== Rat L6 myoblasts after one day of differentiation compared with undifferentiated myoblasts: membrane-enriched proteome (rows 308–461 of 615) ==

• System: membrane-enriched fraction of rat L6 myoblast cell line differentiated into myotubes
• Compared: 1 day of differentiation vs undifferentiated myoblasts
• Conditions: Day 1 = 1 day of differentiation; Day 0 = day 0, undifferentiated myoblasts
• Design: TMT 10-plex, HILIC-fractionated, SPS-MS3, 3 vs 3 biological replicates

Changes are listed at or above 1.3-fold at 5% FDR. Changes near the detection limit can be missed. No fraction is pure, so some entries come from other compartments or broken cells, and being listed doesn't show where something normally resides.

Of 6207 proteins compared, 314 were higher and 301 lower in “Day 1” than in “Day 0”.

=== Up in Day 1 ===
• Protein Rrp1b (Rrp1b): 1.5×, 3/3 agree
• Probable cytosolic iron-sulfur protein assembly protein CIAO1 (Ciao1): 1.5×, 2/2 agree
• Protein Synpo2l (Synpo2l): 1.4×, 3/3 agree
• Alpha/beta hydrolase domain-containing protein 17C (Abhd17c): 1.4×, 3/3 agree
• Isoform of P50297, Arylamine N-acetyltransferase 2 (Nat2): 1.4×, 3/3 agree
• Protein Zfp330 (Zfp330): 1.4×, 3/3 agree
• Isoform of O54960, Protein LOC100361087 (Nos1ap): 1.4×, 3/3 agree
• Protein Amot (Amot): 1.4×, 3/3 agree
• Heat shock protein 105 kDa (Hsph1): 1.4×, 3/3 agree
• NF-kappa-B essential modulator (Ikbkg): 1.4×, 3/3 agree
• Isoform of O08875, Serine/threonine-protein kinase DCLK1 (Dclk1): 1.4×, 3/3 agree
• Solute carrier family 12 member 7 (Slc12a7): 1.4×, 3/3 agree
• Isoform of Q5RKL5, Metalloreductase STEAP3 (Steap3): 1.4×, 3/3 agree
• Integrin alpha-7 (Itga7): 1.4×, 3/3 agree
• Nuclear factor 1 (Nfic): 1.4×, 3/3 agree
• Metalloproteinase inhibitor 2 (Timp2): 1.4×, 3/3 agree
• ADP-ribosylhydrolase like 2 (Adprhl2): 1.4×, 3/3 agree
• cAMP-dependent protein kinase type I-alpha regulatory subunit (Prkar1a): 1.4×, 3/3 agree
• Protein Rnf20 (Rnf20): 1.4×, 3/3 agree
• Tropomyosin beta chain (Tpm2): 1.4×, 3/3 agree
• Protein Ahsa2 (Ahsa2): 1.4×, 3/3 agree
• Rho-related GTP-binding protein RhoB (Rhob): 1.4×, 3/3 agree
• Beta-galactosidase (Glb1): 1.4×, 3/3 agree
• Protein Dnajb5 (Dnajb5): 1.4×, 3/3 agree
• Kinesin light chain 1 (Klc1): 1.4×, 3/3 agree
• Protein Tmem184b (Tmem184b): 1.4×, 3/3 agree
• Protein Map7d1 (Map7d1): 1.4×, 3/3 agree
• Isoform of P42930, Heat shock 27kDa protein 1 (Hspb1): 1.4×, 3/3 agree
• Protein Prkcsh (Prkcsh): 1.4×, 3/3 agree
• Isoform of Q9JIL8, DNA repair protein RAD50 (Rad50): 1.4×, 3/3 agree
• Synaptopodin-2 (Synpo2): 1.4×, 3/3 agree
• Lysosomal alpha-glucosidase (Gaa): 1.4×, 3/3 agree
• 5'-3' exonuclease PLD3 (Pld3): 1.4×, 3/3 agree
• Protein Trak1 (Trak1): 1.4×, 3/3 agree
• Protein Mief2 (Mief2): 1.4×, 3/3 agree
• Receptor expression-enhancing protein (Reep1): 1.4×, 3/3 agree
• Protein Rpp25l (Rpp25l): 1.4×, 2/2 agree
• Protein O-linked-mannose beta-1,4-N-acetylglucosaminyltransferase 2 (Pomgnt2): 1.4×, 3/3 agree
• Protein Fam69a (Fam69a): 1.4×, 3/3 agree
• Protein Pdcd2l (Pdcd2l): 1.4×, 2/2 agree
• Isoform of O35760, Isopentenyl-diphosphate Delta-isomerase 1 (Idi1): 1.4×, 3/3 agree
• Filamin-C (Flnc): 1.4×, 3/3 agree
• Protein Sntb1 (Sntb1): 1.4×, 3/3 agree
• Protein Kri1 (Kri1): 1.4×, 3/3 agree
• Protein Rapsn (Rapsn): 1.4×, 3/3 agree
• Protein Wdr75 (Wdr75): 1.4×, 3/3 agree
• Coiled-coil domain containing 58 (Predicted), isoform CRA_c (Ccdc58): 1.4×, 3/3 agree
• Phosphatidylinositol 3,4,5-trisphosphate 5-phosphatase 2 (Inppl1): 1.4×, 3/3 agree
• Protein disulfide isomerase Creld1 (Creld1): 1.4×, 3/3 agree
• Isoform of Q62835, Rab GTPase-binding effector protein 2 (Rabep2): 1.4×, 3/3 agree
• Protein Xirp1 (Xirp1): 1.4×, 3/3 agree
• Procollagen C-endopeptidase enhancer 1 (Pcolce): 1.4×, 3/3 agree
• Protein Srgap3 (Srgap3): 1.4×, 3/3 agree
• Phospholipase A1 member A (Pla1a): 1.4×, 3/3 agree
• Isoform of P15589, Steroid sulfatase (Sts): 1.4×, 3/3 agree
• Isoform of P36202, PDZ and LIM domain protein 4 (Pdlim4): 1.4×, 3/3 agree
• Microtubule-associated protein RP/EB family member 3 (Mapre3): 1.4×, 3/3 agree
• Armc6 protein (Armc6): 1.4×, 3/3 agree
• Cysteine-rich protein 2 (Crip2): 1.4×, 3/3 agree
• Secernin-1 (Scrn1): 1.4×, 3/3 agree
• Basigin (Bsg): 1.4×, 3/3 agree
• Protein tweety homolog (Ttyh2): 1.4×, 3/3 agree
• Protein Sytl1 (Sytl1): 1.4×, 3/3 agree
• Protein Rnf14 (Rnf14): 1.4×, 3/3 agree
• Protein Naca (Naca): 1.4×, 3/3 agree
• Isoform of Q68A21, Transcriptional activator protein Pur-beta (Purb): 1.4×, 3/3 agree
• Protein LOC100911677 (Rbm14): 1.4×, 3/3 agree
• Protein Cpeb2 (Cpeb2): 1.4×, 3/3 agree
• COMM domain containing 8 (Commd8): 1.4×, 3/3 agree
• Tyrosine-protein kinase CSK (Csk): 1.4×, 3/3 agree
• Isoform of P70618, Mitogen-activated protein kinase (Mapk14): 1.4×, 3/3 agree
• DCN1-like protein 5 (Dcun1d5): 1.4×, 3/3 agree
• Protein Wfs1 (Wfs1): 1.4×, 3/3 agree
• Isoform of Q7TP13, Protein Gpt2 (Gpt2): 1.4×, 3/3 agree
• Protein Tmem127 (Tmem127): 1.4×, 2/2 agree
• Protein Brap (Brap): 1.4×, 3/3 agree
• Protein Samd8 (Samd8): 1.4×, 3/3 agree

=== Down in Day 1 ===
• Disabled homolog 2 (Dab2): 1.4×, 3/3 agree
• Protein RGD1560455 (RGD1560455): 1.4×, 3/3 agree
• Translocating chain-associated membrane protein (LOC100361830): 1.4×, 3/3 agree
• Glioma tumor suppressor candidate region gene 2 (Gltscr2): 1.4×, 3/3 agree
• Isoform of Q8K3V3, G-protein-coupled receptor 56 (Adgrg1): 1.4×, 3/3 agree
• Isoform of P07092, Glia-derived nexin (Serpine2): 1.4×, 3/3 agree
• Isoform of Q6AXW0, Borealin (Cdca8): 1.4×, 3/3 agree
• A-kinase anchor protein 7 isoforms delta and gamma (Akap7): 1.4×, 3/3 agree
• Prostaglandin G/H synthase 1 (Ptgs1): 1.4×, 3/3 agree
• Teneurin-2 (Tenm2): 1.4×, 3/3 agree
• Uncharacterized protein (A0A0G2JZN4): 1.4×, 3/3 agree
• Protein Frs2 (Frs2): 1.4×, 3/3 agree
• Volume-regulated anion channel subunit LRRC8C (Lrrc8c): 1.4×, 3/3 agree
• Myelin protein zero-like protein 1 (Mpzl1): 1.4×, 3/3 agree
• Protein Chtf18 (Chtf18): 1.4×, 3/3 agree
• Isoform of Q9QW30, Neurogenic locus notch homolog protein 2 (Notch2): 1.4×, 3/3 agree
• Matrix metalloproteinase-14 (Mmp14): 1.4×, 3/3 agree
• Isoform of D4A713, Protein Cystm1 (Cystm1): 1.4×, 3/3 agree
• Protein Cbx1 (Cbx1): 1.4×, 3/3 agree
• Protein Evc (Evc): 1.4×, 3/3 agree
• Protein Prkdc (Prkdc): 1.4×, 3/3 agree
• Protein RGD1309104 (RGD1309104): 1.4×, 3/3 agree
• Isoform of Q9JHY8, DNA ligase (Lig1): 1.4×, 3/3 agree
• Protein LOC100359539 (LOC100359539): 1.4×, 3/3 agree
• Isoform of Q5PQJ5, Rho GTPase activating protein 29 (Arhgap29): 1.4×, 3/3 agree
• Protein Epb41l2 (Epb41l2): 1.4×, 3/3 agree
• Isoform of Q63190, Emd protein (Emd): 1.4×, 3/3 agree
• Isoform of P62961, Uncharacterized protein (Ybx1): 1.4×, 3/3 agree
• Volume-regulated anion channel subunit LRRC8A (Lrrc8a): 1.4×, 3/3 agree
• Protein Pcdhgb8 (Pcdhgb8): 1.4×, 3/3 agree
• Protein Pxdn (Pxdn): 1.4×, 3/3 agree
• Isoform of Q6IV68, Fanconi anemia group D2 protein homolog (Fancd2): 1.4×, 3/3 agree
• Nipsnap homolog 3A (C. elegans) (Nipsnap3b): 1.4×, 3/3 agree
• Major prion protein (Prnp): 1.4×, 3/3 agree
• Contactin-1 (Cntn1): 1.4×, 3/3 agree
• High mobility group AT-hook 2 (Hmga2): 1.4×, 3/3 agree
• IQ motif containing GTPase activating protein 1 (Predicted), isoform CRA_b (Iqgap1): 1.4×, 3/3 agree
• Protein Endod1 (Endod1): 1.4×, 3/3 agree
• Sodium-dependent phosphate transporter 1 (Slc20a1): 1.4×, 3/3 agree
• Protein Rab6b (Rab6b): 1.4×, 3/3 agree
• Chromobox homolog 3 (HP1 gamma homolog, Drosophila) (Cbx3): 1.4×, 3/3 agree
• Putative hydrolase DDAH2 (Ddah2): 1.4×, 3/3 agree
• Cathepsin F (Ctsf): 1.4×, 3/3 agree
• ORM1-like 2 (S. cerevisiae) (Predicted), isoform CRA_a (Ormdl2): 1.4×, 3/3 agree
• Sulfhydryl oxidase (Qsox2): 1.4×, 3/3 agree
• Protein Fam171b (Fam171b): 1.4×, 3/3 agree
• Protein Rab23 (Rab23): 1.4×, 3/3 agree
• Condensin complex subunit 1 (Ncapd2): 1.4×, 3/3 agree
• Isoform of O88813, Long-chain-fatty-acid--CoA ligase 5 (Acsl5): 1.4×, 3/3 agree
• Kinesin-like protein (Kif11): 1.4×, 3/3 agree
• RNA-binding motif protein, X chromosome retrogene-like (Rbmxrtl): 1.4×, 3/3 agree
• Nucleolar RNA helicase 2 (Ddx21): 1.4×, 3/3 agree
• Tyrosine-protein phosphatase non-receptor type substrate 1 (Sirpa): 1.4×, 3/3 agree
• Protein Csgalnact2 (Csgalnact2): 1.4×, 3/3 agree
• Interferon induced transmembrane protein 2 (Ifitm2): 1.4×, 3/3 agree
• Isoform of Q4TU93, C-type mannose receptor 2 (Mrc2): 1.4×, 3/3 agree
• Caveolae-associated protein 3 (Cavin3): 1.4×, 3/3 agree
• Polypeptide N-acetylgalactosaminyltransferase 10 (Galnt10): 1.4×, 3/3 agree
• Progestin and adipoQ receptor family member IV (Paqr4): 1.4×, 3/3 agree
• Isoform of O70199, UDP-glucose 6-dehydrogenase (Ugdh): 1.4×, 3/3 agree
• Protein Rab32 (Rab32): 1.4×, 3/3 agree
• Isoform of Q9QYF3, Unconventional myosin-Va (Myo5a): 1.4×, 3/3 agree
• Protein diaphanous homolog 1 (Diaph1): 1.4×, 3/3 agree
• Isoform of Q08464, Frizzled-2 (Fzd2): 1.4×, 3/3 agree
• Amino acid transporter (Slc1a4): 1.4×, 3/3 agree
• LOC682999 protein (Aida): 1.4×, 3/3 agree
• Isoform of O70536, O-acyltransferase (Soat1): 1.4×, 3/3 agree
• Isoform of P97523, Receptor protein-tyrosine kinase (Met): 1.4×, 3/3 agree
• Transaldolase (Taldo1): 1.4×, 3/3 agree
• Protein Vasn (Vasn): 1.4×, 3/3 agree
• Protein Lama2 (Lama2): 1.4×, 3/3 agree
• Vesicle-associated membrane protein 8 (Vamp8): 1.4×, 3/3 agree
• Protein-tyrosine-phosphatase (Ptprm): 1.3×, 3/3 agree
• Isoform of Q91ZV2, Discoidin, CUB and LCCL domain-containing protein 2 (Dcbld2): 1.3×, 3/3 agree
• Protein Vrk1 (Vrk1): 1.3×, 3/3 agree
• Protein Wdhd1 (Wdhd1): 1.3×, 3/3 agree
• Histone H2A.J (H2aj): 1.3×, 3/3 agree